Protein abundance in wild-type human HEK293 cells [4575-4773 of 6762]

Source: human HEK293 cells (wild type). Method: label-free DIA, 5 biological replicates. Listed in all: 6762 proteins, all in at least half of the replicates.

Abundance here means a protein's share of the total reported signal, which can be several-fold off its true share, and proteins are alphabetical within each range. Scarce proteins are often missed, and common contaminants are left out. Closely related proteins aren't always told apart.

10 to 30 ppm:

| symbol | accession | name |
| --- | --- | --- |
| ABHD14B | Q96IU4 | Putative protein-lysine deacylase ABHD14B |
| ABR | Q12979 | Active breakpoint cluster region-related protein |
| ACAD8 | Q9UKU7 | Isobutyryl-CoA dehydrogenase, mitochondrial |
| ACY1 | Q03154 | Aminoacylase-1 |
| ADAT2 | Q7Z6V5 | tRNA-specific adenosine deaminase 2 |
| AGTPBP1 | Q9UPW5 | Cytosolic carboxypeptidase 1 |
| AIFM2 | Q9BRQ8 | Ferroptosis suppressor protein 1 |
| ALKBH4 | Q9NXW9 | Alpha-ketoglutarate-dependent dioxygenase alkB homolog 4 |
| AMZ2 | Q86W34 | Archaemetzincin-2 |
| ANK2 | Q01484 | Ankyrin-2 |
| ANKS1A | Q92625 | Ankyrin repeat and SAM domain-containing protein 1A |
| ANKZF1 | Q9H8Y5 | tRNA endonuclease ANKZF1 |
| APTX | Q7Z2E3 | Aprataxin |
| ARAP1 | Q96P48 | Arf-GAP with Rho-GAP domain, ANK repeat and PH domain-containing protein 1 |
| ARHGEF12 | Q9NZN5 | Rho guanine nucleotide exchange factor 12 |
| ATP6V1D | Q9Y5K8 | V-type proton ATPase subunit D |
| ATXN7L3B | Q96GX2 | Ataxin-7-like protein 3B |
| B3GALT6 | Q96L58 | Beta-1,3-galactosyltransferase 6 |
| BCAS3 | Q9H6U6 | BCAS3 microtubule associated cell migration factor |
| BLOC1S1 | P78537 | Biogenesis of lysosome-related organelles complex 1 subunit 1 |
| BRAP | Q7Z569 | BRCA1-associated protein |
| BSDC1 | Q9NW68 | BSD domain-containing protein 1 |
| C1orf198 | Q9H425 | Uncharacterized protein C1orf198 |
| CASP2 | P42575 | Caspase-2 |
| CBX2 | Q14781 | Chromobox protein homolog 2 |
| CCDC77 | Q9BR77 | Coiled-coil domain-containing protein 77 |
| CCDC93 | Q567U6 | Coiled-coil domain-containing protein 93 |
| CD44 | P16070 | CD44 antigen |
| CDCA2 | Q69YH5 | Cell division cycle-associated protein 2 |
| CEP135 | Q66GS9 | Centrosomal protein of 135 kDa |
| CEP43 | O95684 | Centrosomal protein 43 |
| CEP72 | Q9P209 | Centrosomal protein of 72 kDa |
| CEP85 | Q6P2H3 | Centrosomal protein of 85 kDa |
| CERT1 | Q9Y5P4 | Ceramide transfer protein |
| CHCHD7 | Q9BUK0 | Coiled-coil-helix-coiled-coil-helix domain-containing protein 7 |
| CHMP3 | Q9Y3E7 | Charged multivesicular body protein 3 |
| CIT | O14578 | Citron Rho-interacting kinase |
| CLK2 | P49760 | Dual specificity protein kinase CLK2 |
| COA4 | Q9NYJ1 | Cytochrome c oxidase assembly factor 4 homolog, mitochondrial |
| COG2 | Q14746 | Conserved oligomeric Golgi complex subunit 2 |
| COMMD1 | Q8N668 | COMM domain-containing protein 1 |
| COMMD3 | Q9UBI1 | COMM domain-containing protein 3 |
| COMMD6 | Q7Z4G1 | COMM domain-containing protein 6 |
| COMMD8 | Q9NX08 | COMM domain-containing protein 8 |
| CROT | Q9UKG9 | Peroxisomal carnitine O-octanoyltransferase |
| CSNK1D | P48730 | Casein kinase I isoform delta |
| DDX12P | Q92771 | Putative ATP-dependent DNA helicase DDX12 |
| DHODH | Q02127 | Dihydroorotate dehydrogenase (quinone), mitochondrial |
| DHX35 | Q9H5Z1 | Probable ATP-dependent RNA helicase DHX35 |
| DNM1 | Q05193 | Dynamin-1 |
| DOCK9 | Q9BZ29 | Dedicator of cytokinesis protein 9 |
| DXO | O77932 | Decapping and exoribonuclease protein |
| E2F3 | O00716 | Transcription factor E2F3 |
| EBF3 | Q9H4W6 | Transcription factor COE3 |
| ENTPD6 | O75354 | Ectonucleoside triphosphate diphosphohydrolase 6 |
| ERAP1 | Q9NZ08 | Endoplasmic reticulum aminopeptidase 1 |
| ERGIC2 | Q96RQ1 | Endoplasmic reticulum-Golgi intermediate compartment protein 2 |
| FAM241A | Q8N8J7 | Uncharacterized protein FAM241A |
| FAM98C | Q17RN3 | Protein FAM98C |
| FBXL18 | Q96ME1 | F-box/LRR-repeat protein 18 |
| FBXW9 | Q5XUX1 | F-box/WD repeat-containing protein 9 |
| FIGNL1 | Q6PIW4 | Fidgetin-like protein 1 |
| FMC1 | Q96HJ9 | Protein FMC1 homolog |
| FN3KRP | Q9HA64 | Ketosamine-3-kinase |
| FOXRED2 | Q8IWF2 | FAD-dependent oxidoreductase domain-containing protein 2 |
| GM2A | P17900 | Ganglioside GM2 activator |
| GPAT4 | Q86UL3 | Glycerol-3-phosphate acyltransferase 4 |
| GPATCH11 | Q8N954 | G patch domain-containing protein 11 |
| GPATCH8 | Q9UKJ3 | G patch domain-containing protein 8 |
| GTF2H4 | Q92759 | General transcription factor IIH subunit 4 |
| GUF1 | Q8N442 | Translation factor GUF1, mitochondrial |
| GULP1 | Q9UBP9 | PTB domain-containing engulfment adapter protein 1 |
| HAUS7 | Q99871 | HAUS augmin-like complex subunit 7 |
| HDAC3 | O15379 | Histone deacetylase 3 |
| HERC2 | O95714 | E3 ubiquitin-protein ligase HERC2 |
| HOOK3 | Q86VS8 | Protein Hook homolog 3 |
| HPS6 | Q86YV9 | BLOC-2 complex member HPS6 |
| IGSF8 | Q969P0 | Immunoglobulin superfamily member 8 |
| IQGAP3 | Q86VI3 | Ras GTPase-activating-like protein IQGAP3 |
| ITGA4 | P13612 | Integrin alpha-4 |
| ITPRID2 | P28290 | Protein ITPRID2 |
| ITSN1 | Q15811 | Intersectin-1 |
| KAT8 | Q9H7Z6 | Histone acetyltransferase KAT8 |
| KHDC4 | Q7Z7F0 | KH homology domain-containing protein 4 |
| KIAA0319L | Q8IZA0 | Dyslexia-associated protein KIAA0319-like protein |
| KIF5C | O60282 | Kinesin heavy chain isoform 5C |
| KIN | O60870 | DNA/RNA-binding protein KIN17 |
| KLF16 | Q9BXK1 | Krueppel-like factor 16 |
| KLHL22 | Q53GT1 | Kelch-like protein 22 |
| LCMT2 | O60294 | tRNA wybutosine-synthesizing protein 4 |
| LEF1 | Q9UJU2 | Lymphoid enhancer-binding factor 1 |
| LMCD1 | Q9NZU5 | LIM and cysteine-rich domains protein 1 |
| MAN1A1 | P33908 | Mannosyl-oligosaccharide 1,2-alpha-mannosidase IA |
| MBD1 | Q9UIS9 | Methyl-CpG-binding domain protein 1 |
| MED11 | Q9P086 | Mediator of RNA polymerase II transcription subunit 11 |
| METTL16 | Q86W50 | RNA N(6)-adenosine-methyltransferase METTL16 |
| MICU1 | Q9BPX6 | Calcium uptake protein 1, mitochondrial |
| MICU2 | Q8IYU8 | Calcium uptake protein 2, mitochondrial |
| MIEN1 | Q9BRT3 | Migration and invasion enhancer 1 |
| MIF4GD | A9UHW6 | MIF4G domain-containing protein |
| MPP7 | Q5T2T1 | MAGUK p55 subfamily member 7 |
| MSTO1 | Q9BUK6 | Protein misato homolog 1 |
| MTERF3 | Q96E29 | Transcription termination factor 3, mitochondrial |
| MTG1 | Q9BT17 | Mitochondrial ribosome-associated GTPase 1 |
| MTMR6 | Q9Y217 | Phosphatidylinositol-3,5-bisphosphate 3-phosphatase MTMR6 |
| MYC | P01106 | Myc proto-oncogene protein |
| NAGA | P17050 | Alpha-N-acetylgalactosaminidase |
| NAV1 | Q8NEY1 | Neuron navigator 1 |
| NBAS | A2RRP1 | NBAS subunit of NRZ tethering complex |
| NCEH1 | Q6PIU2 | Neutral cholesterol ester hydrolase 1 |
| NFATC2IP | Q8NCF5 | NFATC2-interacting protein |
| NIBAN1 | Q9BZQ8 | Protein Niban 1 |
| NOTCH2 | Q04721 | Neurogenic locus notch homolog protein 2 |
| NPTX1 | Q15818 | Neuronal pentraxin-1 |
| NR2C2 | P49116 | Nuclear receptor subfamily 2 group C member 2 |
| NRDE2 | Q9H7Z3 | Nuclear exosome regulator NRDE2 |
| NUB1 | Q9Y5A7 | NEDD8 ultimate buster 1 |
| OFD1 | O75665 | Centriole and centriolar satellite protein OFD1 |
| ORC6 | Q9Y5N6 | Origin recognition complex subunit 6 |
| PARP2 | Q9UGN5 | Poly [ADP-ribose] polymerase 2 |
| PDLIM2 | Q96JY6 | PDZ and LIM domain protein 2 |
| PEX11B | O96011 | Peroxisomal membrane protein 11B |
| PIK3R2 | O00459 | Phosphatidylinositol 3-kinase regulatory subunit beta |
| PIMREG | Q9BSJ6 | Protein PIMREG |
| PLEKHA7 | Q6IQ23 | Pleckstrin homology domain-containing family A member 7 |
| POLE2 | P56282 | DNA polymerase epsilon subunit 2 |
| POU3F2 | P20265 | POU domain, class 3, transcription factor 2 |
| PPFIBP1 | Q86W92 | Liprin-beta-1 |
| PPM1A | P35813 | Protein phosphatase 1A |
| PPP6R2 | O75170 | Serine/threonine-protein phosphatase 6 regulatory subunit 2 |
| PRKAA2 | P54646 | 5'-AMP-activated protein kinase catalytic subunit alpha-2 |
| PRKRIP1 | Q9H875 | PRKR-interacting protein 1 |
| PRNP | P04156 | Major prion protein |
| PRORP | O15091 | Mitochondrial ribonuclease P catalytic subunit |
| PTER | Q96BW5 | N-acetyltaurine hydrolase |
| PUM2 | Q8TB72 | Pumilio homolog 2 |
| PUSL1 | Q8N0Z8 | tRNA pseudouridine synthase-like 1 |
| QSER1 | Q2KHR3 | Glutamine and serine-rich protein 1 |
| RAB3A | P20336 | Ras-related protein Rab-3A |
| RAB4B | P61018 | Ras-related protein Rab-4B |
| RAB6B | Q9NRW1 | Ras-related protein Rab-6B |
| RABGAP1L | Q5R372 | Rab GTPase-activating protein 1-like |
| RAPGEF6 | Q8TEU7 | Rap guanine nucleotide exchange factor 6 |
| RBIS | Q8N0T1 | Ribosomal biogenesis factor |
| RBPMS | Q93062 | RNA-binding protein with multiple splicing |
| RBSN | Q9H1K0 | Rabenosyn-5 |
| RELCH | Q9P260 | RAB11-binding protein RELCH |
| RMND1 | Q9NWS8 | Required for meiotic nuclear division protein 1 homolog |
| RPP38 | P78345 | Ribonuclease P protein subunit p38 |
| RUSF1 | Q96GQ5 | RUS family member 1 |
| SASS6 | Q6UVJ0 | Spindle assembly abnormal protein 6 homolog |
| SCPEP1 | Q9HB40 | Retinoid-inducible serine carboxypeptidase |
| SETD2 | Q9BYW2 | Histone-lysine N-methyltransferase SETD2 |
| SIRT5 | Q9NXA8 | NAD-dependent protein deacylase sirtuin-5, mitochondrial |
| SLC27A3 | Q5K4L6 | Long-chain fatty acid transport protein 3 |
| SMG1 | Q96Q15 | Serine/threonine-protein kinase SMG1 |
| SP1 | P08047 | Transcription factor Sp1 |
| SPATS2L | Q9NUQ6 | SPATS2-like protein |
| SPG21 | Q9NZD8 | Maspardin |
| SPRYD7 | Q5W111 | SPRY domain-containing protein 7 |
| SQOR | Q9Y6N5 | Sulfide:quinone oxidoreductase, mitochondrial |
| SRP19 | P09132 | Signal recognition particle 19 kDa protein |
| STX3 | Q13277 | Syntaxin-3 |
| SVIL | O95425 | Supervillin |
| SWAP70 | Q9UH65 | Switch-associated protein 70 |
| TBC1D23 | Q9NUY8 | TBC1 domain family member 23 |
| TENT2 | Q6PIY7 | Poly(A) RNA polymerase GLD2 |
| TENT4B | Q8NDF8 | Terminal nucleotidyltransferase 4B |
| TMEM160 | Q9NX00 | Transmembrane protein 160 |
| TMOD2 | Q9NZR1 | Tropomodulin-2 |
| TNRC6A | Q8NDV7 | Trinucleotide repeat-containing gene 6A protein |
| TOR3A | Q9H497 | Torsin-3A |
| TRAF6 | Q9Y4K3 | TNF receptor-associated factor 6 |
| TRAPPC11 | Q7Z392 | Trafficking protein particle complex subunit 11 |
| TRAPPC8 | Q9Y2L5 | Trafficking protein particle complex subunit 8 |
| TRMT5 | Q32P41 | tRNA (guanine(37)-N(1))-methyltransferase |
| TRMU | O75648 | Mitochondrial tRNA-specific 2-thiouridylase 1 |
| TSC2 | P49815 | Tuberin |
| UNK | Q9C0B0 | RING finger protein unkempt homolog |
| UPF2 | Q9HAU5 | Regulator of nonsense transcripts 2 |
| UQCC4 | Q4G0I0 | Ubiquinol-cytochrome c reductase complex assembly factor 4 |
| USP22 | Q9UPT9 | Ubiquitin carboxyl-terminal hydrolase 22 |
| UTP23 | Q9BRU9 | rRNA-processing protein UTP23 homolog |
| VPS13C | Q709C8 | Intermembrane lipid transfer protein VPS13C |
| VTI1B | Q9UEU0 | Vesicle transport through interaction with t-SNAREs homolog 1B |
| WASF1 | Q92558 | Actin-binding protein WASF1 |
| WASH6P | Q9NQA3 | WAS protein family homolog 6 |
| WIPF2 | Q8TF74 | WAS/WASL-interacting protein family member 2 |
| WRAP53 | Q9BUR4 | Telomerase Cajal body protein 1 |
| WRAP73 | Q9P2S5 | WD repeat-containing protein WRAP73 |
| XPO4 | Q9C0E2 | Exportin-4 |
| YAP1 | P46937 | Transcriptional coactivator YAP1 |
| YEATS4 | O95619 | YEATS domain-containing protein 4 |
| YTHDF3 | Q7Z739 | YTH domain-containing family protein 3 |
| ZBTB10 | Q96DT7 | Zinc finger and BTB domain-containing protein 10 |
| ZDHHC13 | Q8IUH4 | Palmitoyltransferase ZDHHC13 |
| ZNF148 | Q9UQR1 | Zinc finger protein 148 |
| ZNF451 | Q9Y4E5 | E3 SUMO-protein ligase ZNF451 |
| ZWILCH | Q9H900 | Protein zwilch homolog |